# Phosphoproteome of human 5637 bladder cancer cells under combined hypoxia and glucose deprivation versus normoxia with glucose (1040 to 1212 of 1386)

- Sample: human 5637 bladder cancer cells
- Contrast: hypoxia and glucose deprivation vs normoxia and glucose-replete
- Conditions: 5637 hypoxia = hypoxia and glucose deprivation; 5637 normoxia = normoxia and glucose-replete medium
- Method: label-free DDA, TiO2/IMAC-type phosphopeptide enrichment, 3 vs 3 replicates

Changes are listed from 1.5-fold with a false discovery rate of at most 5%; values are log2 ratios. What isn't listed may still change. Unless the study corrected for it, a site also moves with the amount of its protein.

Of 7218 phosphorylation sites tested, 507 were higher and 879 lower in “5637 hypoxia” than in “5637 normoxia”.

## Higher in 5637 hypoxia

| Symbol | Site | Accession | Protein name | Log2 fold change | Same direction in | q |
| --- | --- | --- | --- | --- | --- | --- |
| NELFE | S115 | P18615 | Negative elongation factor E | +0.8 | 3/3 | 0.01 |
| RBM12B | S710 | Q8IXT5 | RNA-binding protein 12B | +0.8 | 3/3 | 0.01 |
| RSF1 | S227 | Q96T23 | Remodeling and spacing factor 1 | +0.8 | 3/3 | 0.02 |
| PGRMC1 | S57 | O00264 | Membrane-associated progesterone receptor component 1 | +0.8 | 3/3 | 0.02 |
| GAPDH | S83 | P04406 | Glyceraldehyde-3-phosphate dehydrogenase | +0.8 | 3/3 | 0.03 |
| NFIL3 | S301 | Q16649 | Nuclear factor interleukin-3-regulated protein | +0.8 | 3/3 | 0.03 |
| AFDN | S1083 | P55196 | Afadin | +0.8 | 3/3 | 0.02 |
| MAP4K5 | S335 | Q9Y4K4 | Mitogen-activated protein kinase kinase kinase kinase 5 | +0.8 | 3/3 | 0.04 |
| HSD17B4 | S3 | P51659 | Peroxisomal multifunctional enzyme type 2 | +0.8 | 3/3 | 0.04 |
| MOV10 | S969 | Q9HCE1 | Helicase MOV-10 | +0.8 | 3/3 | 0.02 |
| MICAL3 | S1649 | Q7RTP6 | [F-actin]-monooxygenase MICAL3 | +0.8 | 3/3 | 0.04 |
| BSG | S362 | P35613 | Basigin | +0.8 | 3/3 | 0.04 |
| TJP1 | S617 | Q07157 | Tight junction protein 1 | +0.8 | 3/3 | 0.03 |
| AKAP12 | S371 | Q02952 | A-kinase anchor protein 12 | +0.8 | 3/3 | 0.01 |
| NME2P1/NME2 | S105 | O60361 | Putative nucleoside diphosphate kinase | +0.8 | 3/3 | 0.03 |
| THRAP3 | S46 | Q9Y2W1 | Thyroid hormone receptor-associated protein 3 | +0.7 | 2/2 | 0.04 |
| PPFIA1 | S668 | Q13136 | Liprin-alpha-1 | +0.7 | 3/3 | 0.04 |
| NMD3 | T470 | Q96D46 | 60S ribosomal export protein NMD3 | +0.7 | 3/3 | 0.02 |
| SRRM2 | S854 | Q9UQ35 | Serine/arginine repetitive matrix protein 2 | +0.7 | 3/3 | 0.02 |
| MAP1B | S1016 | P46821 | Microtubule-associated protein 1B | +0.7 | 3/3 | 0.01 |
| PTPN13 | S345 | Q12923 | Tyrosine-protein phosphatase non-receptor type 13 | +0.7 | 3/3 | 0.04 |
| BCLAF1 | S177 | Q9NYF8 | Bcl-2-associated transcription factor 1 | +0.7 | 3/3 | 0.01 |
| MEPCE | S330 | Q7L2J0 | 7SK snRNA methylphosphate capping enzyme | +0.7 | 3/3 | 0.04 |
| EXOC1 | S470 | Q9NV70 | Exocyst complex component 1 | +0.7 | 3/3 | 0.04 |
| POM121C/POM121B/POM121 | S935 | A8CG34 | Nuclear envelope pore membrane protein POM 121C | +0.7 | 3/3 | 0.03 |
| TJAP1 | S300 | Q5JTD0 | Tight junction-associated protein 1 | +0.7 | 3/3 | 0.04 |
| MAP1S | T638 and/or S640 | Q66K74 | Microtubule-associated protein 1S | +0.7 | 3/3 | 0.04 |
| GTF2F1 | T446 | P35269 | General transcription factor IIF subunit 1 | +0.7 | 3/3 | 0.05 |
| FRMD6 | S542 | Q96NE9 | FERM domain-containing protein 6 | +0.7 | 3/3 | 0.02 |
| PACSIN3 | S319 | Q9UKS6 | Protein kinase C and casein kinase substrate in neurons protein 3 | +0.7 | 3/3 | 0.03 |
| SLTM | S126 | Q9NWH9 | SAFB-like transcription modulator | +0.7 | 3/3 | 0.02 |
| RBBP6 | S873 | Q7Z6E9 | E3 ubiquitin-protein ligase RBBP6 | +0.7 | 3/3 | 0.04 |
| PDPK1/PDPK2P | S241 | O15530 | 3-phosphoinositide-dependent protein kinase 1 | +0.7 | 3/3 | 0.03 |
| ARHGAP21 | S1861 | Q5T5U3 | Rho GTPase-activating protein 21 | +0.7 | 3/3 | 0.04 |
| DST | S3968 | Q03001 | Dystonin | +0.7 | 3/3 | 0.04 |
| GFPT1 | S261 | Q06210 | Glutamine--fructose-6-phosphate aminotransferase [isomerizing] 1 | +0.7 | 3/3 | 0.04 |
| KIAA1671 | S284 | Q9BY89 | Uncharacterized protein KIAA1671 | +0.7 | 3/3 | 0.04 |
| MPLKIP | S133 | Q8TAP9 | M-phase-specific PLK1-interacting protein | +0.7 | 3/3 | 0.04 |
| SLC7A5 | S35 | Q01650 | Large neutral amino acids transporter small subunit 1 | +0.7 | 3/3 | 0.03 |
| ATXN2 | S861 | Q99700 | Ataxin-2 | +0.7 | 3/3 | 0.05 |
| SH3KBP1 | S587 | Q96B97 | SH3 domain-containing kinase-binding protein 1 | +0.7 | 3/3 | 0.02 |
| SLC20A2 | S259 | Q08357 | Sodium-dependent phosphate transporter 2 | +0.7 | 3/3 | 0.03 |
| RFX1 | S159 | P22670 | MHC class II regulatory factor RFX1 | +0.7 | 3/3 | 0.04 |
| TOR1AIP1 | T220 | Q5JTV8 | Torsin-1A-interacting protein 1 | +0.7 | 3/3 | 0.02 |
| NMD3 | S468 | Q96D46 | 60S ribosomal export protein NMD3 | +0.7 | 3/3 | 0.02 |
| PTPN12 | S435 | Q05209 | Tyrosine-protein phosphatase non-receptor type 12 | +0.7 | 3/3 | 0.03 |
| TJP2 | S1159 | Q9UDY2 | Tight junction protein 2 | +0.7 | 3/3 | 0.02 |
| AFDN | S246 | P55196 | Afadin | +0.7 | 3/3 | 0.05 |
| SLC12A6 | S1032 | Q9UHW9 | Solute carrier family 12 member 6 | +0.7 | 3/3 | 0.02 |
| PPHLN1 | S201 | Q8NEY8 | Periphilin-1 | +0.7 | 3/3 | 0.04 |
| RSRC2 | S4 | Q7L4I2 | Arginine/serine-rich coiled-coil protein 2 | +0.7 | 3/3 | 0.04 |
| PGRMC2 | T211 | O15173 | Membrane-associated progesterone receptor component 2 | +0.7 | 3/3 | 0.02 |
| CASC3 | S148 | O15234 | Protein CASC3 | +0.7 | 3/3 | 0.02 |
| TNKS1BP1 | S893 | Q9C0C2 | 182 kDa tankyrase-1-binding protein | +0.7 | 3/3 | 0.02 |
| TOR1AIP1 | S157 | Q5JTV8 | Torsin-1A-interacting protein 1 | +0.7 | 3/3 | 0.04 |
| PTK2B | T842 | Q14289 | Protein-tyrosine kinase 2-beta | +0.7 | 3/3 | 0.04 |
| KIAA0930 | S324 | Q6ICG6 | Uncharacterized protein KIAA0930 | +0.7 | 3/3 | 0.03 |
| SRRM2 | S1320 | Q9UQ35 | Serine/arginine repetitive matrix protein 2 | +0.7 | 3/3 | 0.04 |
| TNIK | S707 | Q9UKE5 | TRAF2 and NCK-interacting protein kinase | +0.6 | 3/3 | 0.03 |
| CASKIN2 | S403 | Q8WXE0 | Caskin-2 | +0.6 | 3/3 | 0.03 |
| SRRM2 | S1112 | Q9UQ35 | Serine/arginine repetitive matrix protein 2 | +0.6 | 3/3 | 0.03 |
| WDR44 | S561 | Q5JSH3 | WD repeat-containing protein 44 | +0.6 | 3/3 | 0.04 |
| TOR1AIP1 | S215 | Q5JTV8 | Torsin-1A-interacting protein 1 | +0.6 | 3/3 | 0.03 |
| ZC3H18 | S83 | Q86VM9 | Zinc finger CCCH domain-containing protein 18 | +0.6 | 3/3 | 0.04 |
| CD2BP2 | S195 | O95400 | CD2 antigen cytoplasmic tail-binding protein 2 | +0.6 | 3/3 | 0.03 |
| RBM12B | S638 | Q8IXT5 | RNA-binding protein 12B | +0.6 | 3/3 | 0.03 |
| DCBLD2 | S598 | Q96PD2 | Discoidin, CUB and LCCL domain-containing protein 2 | +0.6 | 3/3 | 0.05 |
| CASC3 | S363 | O15234 | Protein CASC3 | +0.6 | 3/3 | 0.03 |
| ITGB4 | S1537 | P16144 | Integrin beta-4 | +0.6 | 3/3 | 0.04 |
| TRIP10 | S296 | Q15642 | Cdc42-interacting protein 4 | +0.6 | 3/3 | 0.04 |
| RANBP3 | S101 | Q9H6Z4 | Ran-binding protein 3 | +0.6 | 3/3 | 0.04 |
| CTNNBL1 | S545 | Q8WYA6 | Beta-catenin-like protein 1 | +0.6 | 3/3 | 0.03 |
| MYH9 | S1943 | P35579 | Myosin-9 | +0.6 | 3/3 | 0.04 |
| PKP3 | S180 | Q9Y446 | Plakophilin-3 | +0.6 | 3/3 | 0.03 |
| REPS1 | S392 | Q96D71 | RalBP1-associated Eps domain-containing protein 1 | +0.6 | 3/3 | 0.05 |
| CAMSAP2 | S464 | Q08AD1 | Calmodulin-regulated spectrin-associated protein 2 | +0.6 | 3/3 | 0.03 |
| SPTBN1 | S2161 | Q01082 | Spectrin beta chain, non-erythrocytic 1 | +0.6 | 3/3 | 0.05 |
| HUWE1 | S1907 | Q7Z6Z7 | E3 ubiquitin-protein ligase HUWE1 | +0.6 | 3/3 | 0.05 |

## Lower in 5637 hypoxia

| Gene name | Site | Accession | Name | Log2 fold change | Same direction in | q |
| --- | --- | --- | --- | --- | --- | --- |
| TP53BP1 | S1430 | Q12888 | TP53-binding protein 1 | -1.1 | 3/3 | 0.01 |
| RPS6KA1 | S363 | Q15418 | Ribosomal protein S6 kinase alpha-1 | -1.1 | 2/2 | 0.02 |
| ATXN2 | S784 | Q99700 | Ataxin-2 | -1.1 | 2/2 | 0.03 |
| LRRFIP2 | S308 | Q9Y608 | Leucine-rich repeat flightless-interacting protein 2 | -1.1 | 2/2 | 0.03 |
| EI24 | S326 | O14681 | Etoposide-induced protein 2.4 homolog | -1.1 | 3/3 | 0.01 |
| NSUN5P2/NSUN5 | S143 | Q63ZY6 | Putative methyltransferase NSUN5C | -1.1 | 3/3 | 0.01 |
| BPTF | S1300 | Q12830 | Nucleosome-remodeling factor subunit BPTF | -1.1 | 3/3 | 0.01 |
| MSL1 | S126 | Q68DK7 | Male-specific lethal 1 homolog | -1.1 | 3/3 | 0.05 |
| TNKS1BP1 | S691 | Q9C0C2 | 182 kDa tankyrase-1-binding protein | -1.1 | 3/3 | 0.01 |
| RBM23 | S149 | Q86U06 | Probable RNA-binding protein 23 | -1.1 | 3/3 | 0.007 |
| MYBBP1A | S1163 | Q9BQG0 | Myb-binding protein 1A | -1.1 | 3/3 | 0.01 |
| SCRIB | S1486 | Q14160 | Protein scribble homolog | -1.1 | 3/3 | 0.009 |
| BCL9L | S750 | Q86UU0 | B-cell CLL/lymphoma 9-like protein | -1.1 | 3/3 | 0.04 |
| QSER1 | S1230 and/or S1231 | Q2KHR3 | Glutamine and serine-rich protein 1 | -1.1 | 3/3 | 0.01 |
| MICALL1 | S273 | Q8N3F8 | MICAL-like protein 1 | -1.1 | 3/3 | 0.02 |
| PJA1 | T277 | Q8NG27 | E3 ubiquitin-protein ligase Praja-1 | -1.1 | 3/3 | 0.02 |
| FAM83H | S998 | Q6ZRV2 | Protein FAM83H | -1.1 | 3/3 | 0.01 |
| MRGBP | S195 | Q9NV56 | MRG/MORF4L-binding protein | -1.1 | 3/3 | 0.03 |
| CHAMP1 | S432 | Q96JM3 | Chromosome alignment-maintaining phosphoprotein 1 | -1.1 | 3/3 | 0.006 |
| CHAMP1 | S436 | Q96JM3 | Chromosome alignment-maintaining phosphoprotein 1 | -1.1 | 3/3 | 0.006 |
| H1-2 | S36 | P16403 | Histone H1.2 | -1.1 | 3/3 | 0.02 |
| INCENP | S263 | Q9NQS7 | Inner centromere protein | -1.1 | 2/2 | 0.04 |
| ATF7IP | S113 | Q6VMQ6 | Activating transcription factor 7-interacting protein 1 | -1.1 | 3/3 | 0.03 |
| LARP1 | T649 | Q6PKG0 | La-related protein 1 | -1.1 | 2/2 | 0.03 |
| LMNA | S12 | P02545 | Prelamin-A/C | -1.1 | 3/3 | 0.02 |
| SMARCAD1 | S211 | Q9H4L7 | SWI/SNF-related matrix-associated actin-dependent regulator of chromatin subfamily A containing DEAD/H box 1 | -1.1 | 3/3 | 0.02 |
| GATAD2B | S486 | Q8WXI9 | Transcriptional repressor p66-beta | -1.1 | 3/3 | 0.03 |
| CAMSAP3 | S368 | Q9P1Y5 | Calmodulin-regulated spectrin-associated protein 3 | -1.1 | 3/3 | 0.01 |
| PRRC2C | S924 | Q9Y520 | Protein PRRC2C | -1.1 | 2/2 | 0.04 |
| TNS4 | S350 | Q8IZW8 | Tensin-4 | -1.1 | 3/3 | 0.03 |
| CPSF7 | S48 | Q8N684 | Cleavage and polyadenylation specificity factor subunit 7 | -1.1 | 3/3 | 0.03 |
| ENTR1 | S247 | Q96C92 | Endosome-associated-trafficking regulator 1 | -1.1 | 3/3 | 0.03 |
| ZNF800 | S336 | Q2TB10 | Zinc finger protein 800 | -1.1 | 2/2 | 0.03 |
| TXLNA | S515 | P40222 | Alpha-taxilin | -1.1 | 3/3 | 0.05 |
| BAG6 | S1117 | P46379 | Large proline-rich protein BAG6 | -1.1 | 3/3 | 0.01 |
| NCOR2 | S1251 | Q9Y618 | Nuclear receptor corepressor 2 | -1.1 | 3/3 | 0.02 |
| RPUSD2 | S68 | Q8IZ73 | Pseudouridylate synthase RPUSD2 | -1.1 | 3/3 | 0.03 |
| NHERF1 | S290 | O14745 | Na(+)/H(+) exchange regulatory cofactor NHE-RF1 | -1.1 | 3/3 | 0.01 |
| TERF2IP | S203 | Q9NYB0 | Telomeric repeat-binding factor 2-interacting protein 1 | -1.1 | 3/3 | 0.02 |
| ABI2 | S227 | Q9NYB9 | Abl interactor 2 | -1.1 | 3/3 | 0.04 |
| CTNNA1/CTNNA2 | T654 | P35221 | Catenin alpha-1 | -1.1 | 3/3 | 0.01 |
| FOXA1 | S307 | P55317 | Hepatocyte nuclear factor 3-alpha | -1.1 | 3/3 | 0.01 |
| MAP7D1 | S544 | Q3KQU3 | MAP7 domain-containing protein 1 | -1.0 | 3/3 | 0.04 |
| WDR33 | S7 | Q9C0J8 | pre-mRNA 3' end processing protein WDR33 | -1.0 | 3/3 | 0.01 |
| LSR | S436 | Q86X29 | Lipolysis-stimulated lipoprotein receptor | -1.0 | 3/3 | 0.02 |
| LARP1 | S143 | Q6PKG0 | La-related protein 1 | -1.0 | 3/3 | 0.05 |
| NCOR2 | S939 | Q9Y618 | Nuclear receptor corepressor 2 | -1.0 | 3/3 | 0.03 |
| TNRC18 | S1136 | O15417 | Trinucleotide repeat-containing gene 18 protein | -1.0 | 3/3 | 0.04 |
| TRIM25 | S100 | Q14258 | E3 ubiquitin/ISG15 ligase TRIM25 | -1.0 | 3/3 | 0.007 |
| KIAA1217 | S1650 | Q5T5P2 | Sickle tail protein homolog | -1.0 | 2/2 | 0.03 |
| SSH1 | S576 | Q8WYL5 | Protein phosphatase Slingshot homolog 1 | -1.0 | 3/3 | 0.03 |
| TTF1 | S65 | Q15361 | Transcription termination factor 1 | -1.0 | 3/3 | 0.01 |
| ANKLE2 | S919 | Q86XL3 | Ankyrin repeat and LEM domain-containing protein 2 | -1.0 | 3/3 | 0.03 |
| MACF1 | S4521 | Q9UPN3 | Microtubule-actin cross-linking factor 1, isoforms 1/2/3/4/5 | -1.0 | 3/3 | 0.02 |
| MSH6 | S830 | P52701 | DNA mismatch repair protein Msh6 | -1.0 | 3/3 | 0.02 |
| IRF2BP2 | S175 | Q7Z5L9 | Interferon regulatory factor 2-binding protein 2 | -1.0 | 3/3 | 0.004 |
| TMPO | S66 | P42166 | Lamina-associated polypeptide 2, isoform alpha | -1.0 | 3/3 | 0.02 |
| UFD1 | S299 | Q92890 | Ubiquitin recognition factor in ER-associated degradation protein 1 | -1.0 | 3/3 | 0.03 |
| TNS3 | S1154 | Q68CZ2 | Tensin-3 | -1.0 | 3/3 | 0.02 |
| PAK6 | S248 | Q9NQU5 | Serine/threonine-protein kinase PAK 6 | -1.0 | 3/3 | 0.05 |
| VGLL4 | S149 | Q14135 | Transcription cofactor vestigial-like protein 4 | -1.0 | 3/3 | 0.02 |
| MREG | S213 | Q8N565 | Melanoregulin | -1.0 | 2/2 | 0.04 |
| HSPH1 | T815 | Q92598 | Heat shock protein 105 kDa | -1.0 | 3/3 | 0.01 |
| CHAMP1 | S344 | Q96JM3 | Chromosome alignment-maintaining phosphoprotein 1 | -1.0 | 3/3 | 0.02 |
| DISP2 | S1252 | A7MBM2 | Protein dispatched homolog 2 | -1.0 | 3/3 | 0.05 |
| CTTNBP2NL | S560 | Q9P2B4 | CTTNBP2 N-terminal-like protein | -1.0 | 2/2 | 0.04 |
| KIF23 | T738 | Q02241 | Kinesin-like protein KIF23 | -1.0 | 3/3 | 0.05 |
| LIG1 | S66 | P18858 | DNA ligase 1 | -1.0 | 3/3 | 0.01 |
| AFAP1 | S664 | Q8N556 | Actin filament-associated protein 1 | -1.0 | 3/3 | 0.02 |
| UNG | S23 | P13051 | Uracil-DNA glycosylase | -1.0 | 3/3 | 0.01 |
| SAMD1 | S161 | Q6SPF0 | Sterile alpha motif domain-containing protein 1 | -1.0 | 3/3 | 0.01 |
| SF3B1 | T211 | O75533 | Splicing factor 3B subunit 1 | -1.0 | 3/3 | 0.01 |
| ZNRF2 | S135 | Q8NHG8 | E3 ubiquitin-protein ligase ZNRF2 | -1.0 | 3/3 | 0.01 |
| PEA15 | S104 | Q15121 | Astrocytic phosphoprotein PEA-15 | -1.0 | 3/3 | 0.04 |
| RNF185 | T106 | Q96GF1 | E3 ubiquitin-protein ligase RNF185 | -1.0 | 3/3 | 0.02 |
| PATL1 | S184 | Q86TB9 | Protein PAT1 homolog 1 | -1.0 | 3/3 | 0.02 |
| CRYBG3 | S1934 | Q68DQ2 | Very large A-kinase anchor protein | -1.0 | 3/3 | 0.02 |
| EIF2AK1 | S258 | Q9BQI3 | Eukaryotic translation initiation factor 2-alpha kinase 1 | -1.0 | 3/3 | 0.04 |
| DENND4C | S1293 | Q5VZ89 | DENN domain-containing protein 4C | -1.0 | 3/3 | 0.03 |
| TICRR | S599 | Q7Z2Z1 | Treslin | -1.0 | 2/2 | 0.03 |
| DEPDC1B | S160 | Q8WUY9 | DEP domain-containing protein 1B | -1.0 | 3/3 | 0.03 |
| BAHD1 | S184 | Q8TBE0 | Bromo adjacent homology domain-containing 1 protein | -1.0 | 2/2 | 0.02 |
| WRAP53 | S26 | Q9BUR4 | Telomerase Cajal body protein 1 | -1.0 | 3/3 | 0.05 |
| ARHGEF16 | S174 | Q5VV41 | Rho guanine nucleotide exchange factor 16 | -1.0 | 3/3 | 0.02 |
| LMO7 | S1586 | Q8WWI1 | LIM domain only protein 7 | -1.0 | 3/3 | 0.01 |
| ERC1/ERC2 | S191 | Q8IUD2 | ELKS/Rab6-interacting/CAST family member 1 | -1.0 | 3/3 | 0.03 |
| EPB41L1 | S546 | Q9H4G0 | Band 4.1-like protein 1 | -1.0 | 3/3 | 0.02 |
| TBC1D10B | T148 | Q4KMP7 | TBC1 domain family member 10B | -1.0 | 3/3 | 0.009 |
| HMGA2 | S44 | P52926 | High mobility group protein HMGI-C | -1.0 | 3/3 | 0.02 |
| MAK16 | S197 | Q9BXY0 | Protein MAK16 homolog | -1.0 | 2/2 | 0.03 |
| ATG2B | S1579 | Q96BY7 | Autophagy-related protein 2 homolog B | -1.0 | 3/3 | 0.03 |
| XRN2 | S448 | Q9H0D6 | 5'-3' exoribonuclease 2 | -1.0 | 3/3 | 0.01 |
| ZNF608 | S1453 | Q9ULD9 | Zinc finger protein 608 | -1.0 | 3/3 | 0.02 |
| PARD3 | S973 | Q8TEW0 | Partitioning defective 3 homolog | -1.0 | 3/3 | 0.03 |
| PACS1 | S495 | Q6VY07 | Phosphofurin acidic cluster sorting protein 1 | -1.0 | 3/3 | 0.02 |